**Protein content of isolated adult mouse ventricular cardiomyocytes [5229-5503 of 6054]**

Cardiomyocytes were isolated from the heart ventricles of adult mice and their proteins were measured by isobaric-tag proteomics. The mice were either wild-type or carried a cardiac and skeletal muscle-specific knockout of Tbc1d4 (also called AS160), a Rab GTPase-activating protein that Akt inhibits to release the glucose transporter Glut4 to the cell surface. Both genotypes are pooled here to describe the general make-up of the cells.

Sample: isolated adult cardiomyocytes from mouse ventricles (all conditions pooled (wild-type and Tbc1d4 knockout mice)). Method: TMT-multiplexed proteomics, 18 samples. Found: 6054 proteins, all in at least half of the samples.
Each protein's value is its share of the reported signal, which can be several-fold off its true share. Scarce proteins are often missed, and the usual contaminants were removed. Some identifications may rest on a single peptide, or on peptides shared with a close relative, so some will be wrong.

Zinc finger protein 652 (Znf652) [Q5DU09]: 2.3 ppm; DNA polymerase delta catalytic subunit (Pold1) [P52431]: 2.3 ppm; Receptor expression-enhancing protein 3 (Reep3) [Q99KK1]: 2.3 ppm; RNA-binding protein 7 (Rbm7) [Q9CQT2]: 2.3 ppm; Tripartite motif-containing protein 12A (Trim12a) [Q99PQ1]: 2.3 ppm; Kelch repeat and BTB domain-containing protein 4 (Kbtbd4) [Q8R179]: 2.3 ppm; Protein kinase C eta type (Prkch) [P23298]: 2.3 ppm; Y-box-binding protein 2 (Ybx2) [Q9Z2C8]: 2.3 ppm; Peptidyl-prolyl cis-trans isomerase FKBP1B (Fkbp1b) [Q9Z2I2]: 2.3 ppm; Sphingomyelin synthase-related protein 1 (Samd8) [Q9DA37]: 2.3 ppm; Atypical chemokine receptor 3 (Ackr3) [P56485]: 2.3 ppm; Glypican-4 (Gpc4) [P51655]: 2.3 ppm; Thyroid hormone-inducible hepatic protein (Thrsp) [Q62264]: 2.3 ppm.
Sperm-tail PG-rich repeat-containing protein 2 (Stpg2) [Q8C8J0]: 2.3 ppm; Suppressor of SWI4 1 homolog (Ppan) [Q91YU8]: 2.3 ppm; L-fucose kinase (Fcsk) [Q7TMC8]: 2.3 ppm; Adenylate cyclase type 5 (Adcy5) [P84309]: 2.2 ppm; BMP-2-inducible protein kinase (Bmp2k) [Q91Z96]: 2.2 ppm; Ankyrin repeat and SOCS box protein 3 (Asb3) [Q9WV72]: 2.2 ppm; High affinity copper uptake protein 1 (Slc31a1) [Q8K211]: 2.2 ppm; Peroxisomal membrane protein PEX16 (Pex16) [Q91XC9]: 2.2 ppm; Large neutral amino acids transporter small subunit 4 (Slc43a2) [Q8CGA3]: 2.2 ppm; F-box and leucine-rich protein 22 (Fbxl22) [Q8C7B6]: 2.2 ppm; Tyrosine-protein kinase Fyn (Fyn) [P39688]: 2.2 ppm; Arf-GAP with Rho-GAP domain, ANK repeat and PH domain-containing protein 3 (Arap3) [Q8R5G7]: 2.2 ppm; DNA-directed RNA polymerase I subunit RPA1 (Polr1a) [O35134]: 2.2 ppm.
Acyl-coenzyme A thioesterase 6 (Acot6) [Q32Q92]: 2.2 ppm; Cyclin-dependent kinase inhibitor 1 (Cdkn1a) [P39689]: 2.2 ppm; Sulfotransferase 1A1 (Sult1a1) [P52840]: 2.2 ppm; Ribosomal protein S6 kinase alpha-2 (Rps6ka2) [Q9WUT3]: 2.2 ppm; Protein spinster homolog 1 (Spns1) [Q8R0G7]: 2.2 ppm; Enhancer of filamentation 1 (Nedd9) [O35177]: 2.2 ppm; IQ motif and SEC7 domain-containing protein 1 (Iqsec1) [Q8R0S2]: 2.2 ppm; Ubiquitin carboxyl-terminal hydrolase 45 (Usp45) [Q8K387]: 2.2 ppm; Menin (Men1) [O88559]: 2.2 ppm; Tubulin polyglutamylase TTLL5 (Ttll5) [Q8CHB8]: 2.2 ppm; N-acetylglucosamine-1-phosphodiester alpha-N-acetylglucosaminidase (Nagpa) [Q8BJ48]: 2.2 ppm; Elongator complex protein 5 (Elp5) [Q99L85]: 2.2 ppm; Acyl-CoA synthetase short-chain family member 3, mitochondrial (Acss3) [Q14DH7]: 2.2 ppm.
tRNA pseudouridine synthase Pus10 (Pus10) [Q9D3U0]: 2.2 ppm; Resistin (Retn) [Q99P87]: 2.2 ppm; Ras-related protein Rap-2a (Rap2a) [Q80ZJ1]: 2.2 ppm; Transmembrane reductase CYB561D2 (Cyb561d2) [Q9WUE3]: 2.2 ppm; B-cell CLL/lymphoma 7 protein family member B (Bcl7b) [Q921K9]: 2.2 ppm; Signal transducer and activator of transcription 2 (Stat2) [Q9WVL2]: 2.2 ppm; Golgin subfamily A member 7 (Golga7) [Q91W53]: 2.2 ppm; Membrane protein FAM174B (Fam174b) [Q8K064]: 2.2 ppm; Tumor necrosis factor alpha-induced protein 2 (Tnfaip2) [Q61333]: 2.2 ppm; Cytochrome P450 1B1 (Cyp1b1) [Q64429]: 2.2 ppm; Caspase-3 (Casp3) [P70677]: 2.2 ppm; Mastermind-like domain-containing protein 1 (Mamld1) [P0C6A2]: 2.2 ppm; Mitogen-activated protein kinase kinase kinase 3 (Map3k3) [Q61084]: 2.2 ppm.
Protein phosphatase 1 regulatory subunit 14A (Ppp1r14a) [Q91VC7]: 2.2 ppm; Ankyrin repeat and SOCS box protein 10 (Asb10) [Q91ZT7]: 2.2 ppm; Eukaryotic translation initiation factor 2 subunit 3, X-linked (Eif2s3x) [Q9Z0N1]: 2.2 ppm; Engulfment and cell motility protein 1 (Elmo1) [Q8BPU7]: 2.2 ppm; Aly/REF export factor 2 (Alyref2) [Q9JJW6]: 2.2 ppm; Protein AATF (Aatf) [Q9JKX4]: 2.2 ppm; SWI/SNF-related matrix-associated actin-dependent regulator of chromatin subfamily A-like protein 1 (Smarcal1) [Q8BJL0]: 2.1 ppm; DNA polymerase lambda (Poll) [Q9QXE2]: 2.1 ppm; CCR4-NOT transcription complex subunit 3 (Cnot3) [Q8K0V4]: 2.1 ppm; Mitochondrial inner membrane protease subunit 2 (Immp2l) [Q8BPT6]: 2.1 ppm; Coiled-coil domain-containing protein 50 (Ccdc50) [Q810U5]: 2.1 ppm; Kelch domain-containing protein 7A (Klhdc7a) [A2APT9]: 2.1 ppm; CST complex subunit STN1 (Stn1) [Q8K2X3]: 2.1 ppm.
Ubiquitin-like protein 7 (Ubl7) [Q91W67]: 2.1 ppm; Bisphosphoglycerate mutase (Bpgm) [P15327]: 2.1 ppm; Aromatic-L-amino-acid decarboxylase (Ddc) [O88533]: 2.1 ppm; Disabled homolog 2 (Dab2) [P98078]: 2.1 ppm; Ubiquitin-conjugating enzyme E2 variant 3 (Uevld) [Q3U1V6]: 2.1 ppm; PH-interacting protein (Phip) [Q8VDD9]: 2.1 ppm; Nuclear receptor corepressor 2 (Ncor2) [Q9WU42]: 2.1 ppm; F-box only protein 32 (Fbxo32) [Q9CPU7]: 2.1 ppm; Receptor-interacting serine/threonine-protein kinase 2 (Ripk2) [P58801]: 2.1 ppm; TNF receptor-associated factor 6 (Traf6) [P70196]: 2.1 ppm; Target of rapamycin complex 2 subunit MAPKAP1 (Mapkap1) [Q8BKH7]: 2.1 ppm; E3 ubiquitin-protein ligase TRIM47 (Trim47) [Q8C0E3]: 2.1 ppm; Cation-dependent mannose-6-phosphate receptor (M6pr) [P24668]: 2.1 ppm.
Activating signal cointegrator 1 complex subunit 3 (Ascc3) [E9PZJ8]: 2.1 ppm; High affinity cAMP-specific and IBMX-insensitive 3',5'-cyclic phosphodiesterase 8A (Pde8a) [O88502]: 2.1 ppm; Ufm1-specific protease 1 (Ufsp1) [Q9CZP0]: 2.1 ppm; Regulator of MON1-CCZ1 complex (Rmc1) [Q8VC42]: 2.1 ppm; Mediator of RNA polymerase II transcription subunit 20 (Med20) [Q9R0X0]: 2.1 ppm; Serine/threonine-protein kinase 3 (Stk3) [Q9JI10]: 2.1 ppm; Phagosome assembly factor 1 (Phaf1) [Q922R1]: 2.1 ppm; Ribosomal protein S6 kinase alpha-4 (Rps6ka4) [Q9Z2B9]: 2.1 ppm; E3 ubiquitin-protein ligase RNF5 (Rnf5) [O35445]: 2.1 ppm; Membrane-bound acylglycerophosphatidylinositol O-acyltransferase MBOAT7 (Mboat7) [Q8CHK3]: 2.1 ppm; Rap guanine nucleotide exchange factor 3 (Rapgef3) [Q8VCC8]: 2.1 ppm; Transcription factor Sp1 (Sp1) [O89090]: 2 ppm; Cytosolic endo-beta-N-acetylglucosaminidase (Engase) [Q8BX80]: 2 ppm.
RNA-binding protein NOB1 (Nob1) [Q8BW10]: 2 ppm; Phosphatidylinositol-glycan-specific phospholipase D (Gpld1) [O70362]: 2 ppm; Rab9 effector protein with kelch motifs (Rabepk) [Q8VCH5]: 2 ppm; Zinc finger protein 62 (Zfp62) [Q8C827]: 2 ppm; TBC1 domain family member 8B (Tbc1d8b) [A3KGB4]: 2 ppm; SR-related and CTD-associated factor 4 (Scaf4) [Q7TSH6]: 2 ppm; Neugrin (Ngrn) [Q99KS2]: 2 ppm; Alpha-amylase 1 (Amy1) [P00687]: 2 ppm; Zinc finger protein 771 (Znf771) [Q8BJ90]: 2 ppm; Protein N-terminal asparagine amidohydrolase (Ntan1) [Q64311]: 2 ppm; Up-regulator of cell proliferation (Urgcp) [Q5NCI0]: 2 ppm; Triple functional domain protein (Trio) [Q0KL02]: 2 ppm; Small vasohibin-binding protein (Svbp) [Q99LQ4]: 2 ppm.
ESF1 homolog (Esf1) [Q3V1V3]: 2 ppm; E3 ubiquitin-protein ligase RNF185 (Rnf185) [Q91YT2]: 2 ppm; CD44 antigen (Cd44) [P15379]: 2 ppm; Guanine nucleotide-binding protein G(T) subunit gamma-T1 (Gngt1) [Q61012]: 2 ppm; Sodium-coupled neutral amino acid transporter 3 (Slc38a3) [Q9DCP2]: 2 ppm; Selenoprotein N (Selenon) [D3Z2R5]: 2 ppm; Dipeptidyl peptidase 1 (Ctsc) [P97821]: 2 ppm; CBY1-interacting BAR domain-containing protein 1 (Cibar1) [Q8BP22]: 2 ppm; TOX high mobility group box family member 4 (Tox4) [Q8BU11]: 2 ppm; Nucleoside diphosphate kinase, mitochondrial (Nme4) [Q9WV84]: 2 ppm; Adenylate cyclase type 4 (Adcy4) [Q91WF3]: 2 ppm; Vacuolar ATPase assembly protein VMA22 (Vma22) [Q8VE99]: 2 ppm; Zinc finger protein 428 (Znf428) [Q8C1M2]: 2 ppm.
Solute carrier organic anion transporter family member 3A1 (Slco3a1) [Q8R3L5]: 2 ppm; Nuclear receptor-interacting protein 2 (Nrip2) [Q9JHR9]: 2 ppm; Integrator complex subunit 7 (Ints7) [Q7TQK1]: 2 ppm; Protein O-mannosyl-transferase TMTC4 (Tmtc4) [Q8BG19]: 2 ppm; Polyglutamine-binding protein 1 (Pqbp1) [Q91VJ5]: 2 ppm; Lanosterol 14-alpha demethylase (Cyp51a1) [Q8K0C4]: 2 ppm; Origin recognition complex subunit 4 (Orc4) [O88708]: 2 ppm; Mediator of RNA polymerase II transcription subunit 24 (Med24) [Q99K74]: 2 ppm; SURP and G-patch domain-containing protein 1 (Sugp1) [Q8CH02]: 2 ppm; Serine/threonine-protein kinase RIO2 (Riok2) [Q9CQS5]: 1.9 ppm; Golgi membrane protein 1 (Golm1) [Q91XA2]: 1.9 ppm; Mediator of RNA polymerase II transcription subunit 22 (Med22) [Q62276]: 1.9 ppm; Tubulin gamma-1 chain (Tubg1) [P83887]: 1.9 ppm.
Protein TASOR (Tasor) [Q69ZR9]: 1.9 ppm; Anoctamin-8 (Ano8) [Q6PB70]: 1.9 ppm; Choline/ethanolaminephosphotransferase 1 (Cept1) [Q8BGS7]: 1.9 ppm; E3 ubiquitin-protein ligase CBL-C (Cblc) [Q80XL1]: 1.9 ppm; Wings apart-like protein homolog (Wapl) [Q65Z40]: 1.9 ppm; WW domain-binding protein 4 (Wbp4) [Q61048]: 1.9 ppm; VPS10 domain-containing receptor SorCS2 (Sorcs2) [Q9EPR5]: 1.9 ppm; Netrin receptor UNC5C (Unc5c) [O08747]: 1.9 ppm; Telomere-associated protein RIF1 (Rif1) [Q6PR54]: 1.9 ppm; Neuron navigator 3 (Nav3) [Q80TN7]: 1.9 ppm; BPTF-associated chromatin complex component 1 (Bacc1) [Q9DCT6]: 1.9 ppm; Endoplasmic reticulum-Golgi intermediate compartment protein 2 (Ergic2) [Q9CR89]: 1.9 ppm; Nucleoporin NUP42 (Nup42) [Q8CIC2]: 1.9 ppm.
Lysosomal thioesterase PPT2 (Ppt2) [O35448]: 1.9 ppm; OTU domain-containing protein 3 (Otud3) [B1AZ99]: 1.9 ppm; Fatty acyl-CoA reductase 1 (Far1) [Q922J9]: 1.9 ppm; E3 ubiquitin-protein ligase PDZRN3 (Pdzrn3) [Q69ZS0]: 1.9 ppm; Serine palmitoyltransferase 2 (Sptlc2) [P97363]: 1.9 ppm; Required for excision 1-B domain-containing protein (Rex1bd) [Q9CYZ6]: 1.9 ppm; Leukemia inhibitory factor receptor (Lifr) [P42703]: 1.9 ppm; Protein Dok-7 (Dok7) [Q18PE0]: 1.9 ppm; FGGY carbohydrate kinase domain-containing protein (Fggy) [A2AJL3]: 1.9 ppm; Prolyl 3-hydroxylase OGFOD1 (Ogfod1) [Q3U0K8]: 1.9 ppm; Ras association domain-containing protein 3 (Rassf3) [Q99P51]: 1.9 ppm; AP-3 complex subunit sigma-1 (Ap3s1) [Q9DCR2]: 1.9 ppm; Myosin-binding protein H-like (Mybphl) [Q5FW53]: 1.9 ppm.
Ubiquitin-like-conjugating enzyme ATG10 (Atg10) [Q8R1P4]: 1.9 ppm; Cysteine protease ATG4A (Atg4a) [Q8C9S8]: 1.9 ppm; Trinucleotide repeat-containing gene 6C protein (Tnrc6c) [Q3UHC0]: 1.8 ppm; IQ motif and SEC7 domain-containing protein 2 (Iqsec2) [Q5DU25]: 1.8 ppm; Neuferricin (Cyb5d2) [Q5SSH8]: 1.8 ppm; Unconventional prefoldin RPB5 interactor (Uri1) [Q3TLD5]: 1.8 ppm; Transcription factor Sp3 (Sp3) [O70494]: 1.8 ppm; WASH complex subunit 3 (Washc3) [Q9CR27]: 1.8 ppm; Dynamin-binding protein (Dnmbp) [Q6TXD4]: 1.8 ppm; Interferon-activable protein 204 (Ifi204) [P0DOV2]: 1.8 ppm; Myosin-binding protein C, fast-type (Mybpc2) [Q5XKE0]: 1.8 ppm; Phosphomevalonate kinase (Pmvk) [Q9D1G2]: 1.8 ppm; Phosphatidylinositol 3,4,5-trisphosphate 3-phosphatase and dual-specificity protein phosphatase PTEN (Pten) [O08586]: 1.8 ppm.
SH3 domain-binding protein 4 (Sh3bp4) [Q921I6]: 1.8 ppm; Mediator of RNA polymerase II transcription subunit 17 (Med17) [Q8VCD5]: 1.8 ppm; Dedicator of cytokinesis protein 5 (Dock5) [B2RY04]: 1.8 ppm; Putative helicase MOV-10 (Mov10) [P23249]: 1.8 ppm; Transcription factor JunD (Jund) [P15066]: 1.8 ppm; Integrin alpha-IIb (Itga2b) [Q9QUM0]: 1.8 ppm; LIM and senescent cell antigen-like-containing domain protein 2 (Lims2) [Q91XD2]: 1.8 ppm; Guided entry of tail-anchored proteins factor 1 (Get1) [Q8K0D7]: 1.8 ppm; Secretory carrier-associated membrane protein 4 (Scamp4) [Q9JKV5]: 1.8 ppm; Monofunctional C1-tetrahydrofolate synthase, mitochondrial (Mthfd1l) [Q3V3R1]: 1.8 ppm; Apolipoprotein A-II (Apoa2) [P09813]: 1.8 ppm; tRNA (guanine(26)-N(2))-dimethyltransferase (Trmt1) [Q3TX08]: 1.8 ppm; CMP-N-acetylneuraminate-beta-1,4-galactoside alpha-2,3-sialyltransferase (St3gal3) [P97325]: 1.8 ppm.
Synaptojanin-2 (Synj2) [Q9D2G5]: 1.8 ppm; E3 ubiquitin-protein ligase RNF181 (Rnf181) [Q9CY62]: 1.8 ppm; Sphingosine kinase 2 (Sphk2) [Q9JIA7]: 1.8 ppm; High mobility group protein 20A (Hmg20a) [Q9DC33]: 1.8 ppm; Autism susceptibility gene 2 protein homolog (Auts2) [A0A087WPF7]: 1.8 ppm; Beta-1,4-glucuronyltransferase 1 (B4gat1) [Q8BWP8]: 1.8 ppm; Nuclear receptor subfamily 2 group C member 2 (Nr2c2) [P49117]: 1.8 ppm; Transmembrane protein 141 (Tmem141) [A2AJB2]: 1.8 ppm; Mediator of RNA polymerase II transcription subunit 23 (Med23) [Q80YQ2]: 1.8 ppm; Large subunit GTPase 1 homolog (Lsg1) [Q3UM18]: 1.8 ppm; Low-density lipoprotein receptor (Ldlr) [P35951]: 1.8 ppm; Mediator of RNA polymerase II transcription subunit 25 (Med25) [Q8VCB2]: 1.8 ppm; U6 snRNA-associated Sm-like protein LSm8 (Lsm8) [Q6ZWM4]: 1.8 ppm.
Myocyte-specific enhancer factor 2C (Mef2c) [Q8CFN5]: 1.8 ppm; Retinoic acid receptor RXR-beta (Rxrb) [P28704]: 1.8 ppm; Mitotic-spindle organizing protein 2 (Mzt2) [Q9CQ25]: 1.8 ppm; TBC1 domain family member 17 (Tbc1d17) [Q8BYH7]: 1.8 ppm; Protein DOP1A (Dop1a) [Q8BL99]: 1.8 ppm; Probable ATP-dependent RNA helicase DHX40 (Dhx40) [Q6PE54]: 1.8 ppm; DNA polymerase delta subunit 2 (Pold2) [O35654]: 1.7 ppm; Mothers against decapentaplegic homolog 5 (Smad5) [P97454]: 1.7 ppm; N-chimaerin (Chn1) [Q91V57]: 1.7 ppm; 24-hydroxycholesterol 7-alpha-hydroxylase (Cyp39a1) [Q9JKJ9]: 1.7 ppm; Regucalcin (Rgn) [Q64374]: 1.7 ppm; Histone acetyltransferase KAT8 (Kat8) [Q9D1P2]: 1.7 ppm; Endoplasmic reticulum membrane adapter protein XK (Xk) [Q9QXY7]: 1.7 ppm.
PHD finger protein 10 (Phf10) [Q9D8M7]: 1.7 ppm; Inactive phospholipid phosphatase 7 (Plpp7) [Q91WB2]: 1.7 ppm; N-alpha-acetyltransferase 16, NatA auxiliary subunit (Naa16) [Q9DBB4]: 1.7 ppm; Protein ZNF365 (Znf365) [Q8BG89]: 1.7 ppm; ATPase WRNIP1 (Wrnip1) [Q91XU0]: 1.7 ppm; Anoctamin-6 (Ano6) [Q6P9J9]: 1.7 ppm; Transmembrane protein 9B (Tmem9b) [Q9JJR8]: 1.7 ppm; eIF-2-alpha kinase GCN2 (Eif2ak4) [Q9QZ05]: 1.7 ppm; Receptor tyrosine-protein kinase erbB-3 (Erbb3) [Q61526]: 1.7 ppm; Kinesin-like protein KIF3B (Kif3b) [Q61771]: 1.7 ppm; AMP deaminase 2 (Ampd2) [Q9DBT5]: 1.7 ppm; Formylglycine-generating enzyme (Sumf1) [Q8R0F3]: 1.7 ppm; Complement C5 (C5) [P06684]: 1.7 ppm.
RRP15-like protein (Rrp15) [Q9CYX7]: 1.7 ppm; U3 small nucleolar ribonucleoprotein protein IMP3 (Imp3) [Q921Y2]: 1.7 ppm; Ribosome biogenesis protein BRX1 homolog (Brix1) [Q9DCA5]: 1.7 ppm; cAMP-dependent protein kinase catalytic subunit PRKX (Prkx) [Q922R0]: 1.7 ppm; Bridge-like lipid transfer protein family member 1 (Bltp1) [A2AAE1]: 1.7 ppm; Ubiquitin-associated domain-containing protein 2 (Ubac2) [Q8R1K1]: 1.7 ppm; DNA mismatch repair protein Msh2 (Msh2) [P43247]: 1.7 ppm; General transcription factor IIE subunit 1 (Gtf2e1) [Q9D0D5]: 1.7 ppm; UPF0415 protein C7orf25 homolog (Q91WD4): 1.7 ppm; Mediator of RNA polymerase II transcription subunit 7 (Med7) [Q9CZB6]: 1.7 ppm; Histone-lysine N-methyltransferase SETDB1 (Setdb1) [O88974]: 1.7 ppm; Mitochondrial uncoupling protein 4 (Slc25a27) [Q9D6D0]: 1.7 ppm; Polyprenol dehydrogenase (Dhrsx) [Q8VBZ0]: 1.7 ppm.
AP-4 complex subunit beta-1 (Ap4b1) [Q9WV76]: 1.7 ppm; Serine/threonine-protein phosphatase 2A regulatory subunit B'' subunit delta (Ppp2r3d) [Q9Z176]: 1.7 ppm; DNA-directed RNA polymerase III subunit RPC5 (Polr3e) [Q9CZT4]: 1.7 ppm; Nucleoporin Nup43 (Nup43) [P59235]: 1.7 ppm; U5 small nuclear ribonucleoprotein TSSC4 (Tssc4) [Q9JHE7]: 1.7 ppm; Pigment epithelium-derived factor (Serpinf1) [P97298]: 1.7 ppm; FERM domain-containing protein 6 (Frmd6) [Q8C0V9]: 1.7 ppm; V-type proton ATPase 116 kDa subunit a 2 (Atp6v0a2) [P15920]: 1.7 ppm; tRNA-splicing endonuclease subunit Sen15 (Tsen15) [Q8R3W5]: 1.6 ppm; Acyl-CoA-binding domain-containing protein 7 (Acbd7) [Q9D258]: 1.6 ppm; Xylosyl- and glucuronyltransferase LARGE1 (Large1) [Q9Z1M7]: 1.6 ppm; Guanosine-3',5'-bis(diphosphate) 3'-pyrophosphohydrolase MESH1 (Hddc3) [Q9D114]: 1.6 ppm; Aquaporin-7 (Aqp7) [O54794]: 1.6 ppm.
Zinc finger protein 629 (Znf629) [Q6A085]: 1.6 ppm; E3 ubiquitin-protein ligase RNF168 (Rnf168) [Q80XJ2]: 1.6 ppm; Oncostatin-M-specific receptor subunit beta (Osmr) [O70458]: 1.6 ppm; Cytoplasmic polyadenylation element-binding protein 4 (Cpeb4) [Q7TN98]: 1.6 ppm; TLC domain-containing protein 2 (Tlcd2) [Q8VC26]: 1.6 ppm; YEATS domain-containing protein 4 (Yeats4) [Q9CR11]: 1.6 ppm; Notchless protein homolog 1 (Nle1) [Q8VEJ4]: 1.6 ppm; Transmembrane protein 19 (Tmem19) [Q91W52]: 1.6 ppm; Serine/threonine-protein phosphatase 1 regulatory subunit 10 (Ppp1r10) [Q80W00]: 1.6 ppm; AP-4 complex subunit sigma-1 (Ap4s1) [Q9WVL1]: 1.6 ppm; Guanylate-binding protein 3 (Gbp3) [Q61107]: 1.6 ppm; Protein Hikeshi (Hikeshi) [Q9DD02]: 1.6 ppm; Pyridine nucleotide-disulfide oxidoreductase domain-containing protein 1 (Pyroxd1) [Q3TMV7]: 1.6 ppm.
Engulfment and cell motility protein 2 (Elmo2) [Q8BHL5]: 1.6 ppm; Serine/threonine-protein kinase SIK2 (Sik2) [Q8CFH6]: 1.6 ppm; Pregnancy zone protein (Pzp) [Q61838]: 1.6 ppm; Sideroflexin-1 (Sfxn1) [Q99JR1]: 1.6 ppm; Guanylate cyclase soluble subunit alpha-1 (Gucy1a1) [Q9ERL9]: 1.6 ppm; Thrombomodulin (Thbd) [P15306]: 1.6 ppm; Protein JTB (Jtb) [O88824]: 1.6 ppm; Antiviral innate immune response effector IFIT1 (Ifit1) [Q64282]: 1.6 ppm; Receptor-type tyrosine-protein phosphatase gamma (Ptprg) [Q05909]: 1.6 ppm; Kv channel-interacting protein 4 (Kcnip4) [Q6PHZ8]: 1.6 ppm; Voltage-dependent L-type calcium channel subunit beta-1 (Cacnb1) [Q8R3Z5]: 1.6 ppm; Phosphatidylinositol polyphosphate 5-phosphatase type IV (Inpp5e) [Q9JII1]: 1.6 ppm; Pseudouridylate synthase RPUSD2 (Rpusd2) [Q149F1]: 1.6 ppm.
Protein SREK1IP1 (Srek1ip1) [Q4V9W2]: 1.6 ppm; Vasodilator-stimulated phosphoprotein (Vasp) [P70460]: 1.6 ppm.